== Epha5 (Ephrin type-A receptor 5), Rattus norvegicus [P54757] ==

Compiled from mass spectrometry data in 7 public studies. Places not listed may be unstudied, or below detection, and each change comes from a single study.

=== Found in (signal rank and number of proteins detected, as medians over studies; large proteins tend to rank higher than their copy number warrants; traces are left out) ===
• frontal cortex; rank 1700 of 6700 (1 study)
• cortical neurons; rank 1600 of 4700 (1 study)
• hippocampus; rank 3100 of 8000 (3 studies, 2900 to 3500)
• medial prefrontal cortex; rank 2800 of 4500 (1 study)
• bone marrow mesenchymal stromal cells; rank 5000 of 7300 (1 study)

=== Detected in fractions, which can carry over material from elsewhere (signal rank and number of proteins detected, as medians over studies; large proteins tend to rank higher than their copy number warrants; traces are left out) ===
• frontal cortex, synaptosomes; rank 1200 of 6700 (1 study)